**I79_010001 (40S ribosomal protein S24), Cricetulus griseus**

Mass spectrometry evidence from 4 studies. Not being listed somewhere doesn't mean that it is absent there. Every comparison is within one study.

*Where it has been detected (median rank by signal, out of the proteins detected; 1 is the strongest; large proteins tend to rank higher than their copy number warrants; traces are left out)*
- CHO-K1 cells	no. 1300 of 4400 (3 studies, 440 to 1700)
- CHO-K1GS cells	no. 2400 of 4700 (1 study)

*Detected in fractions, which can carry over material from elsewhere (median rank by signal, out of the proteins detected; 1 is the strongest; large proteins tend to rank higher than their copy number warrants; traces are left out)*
- CHO cells, subcellular fractions pooled	no. 410 of 4600 (1 study)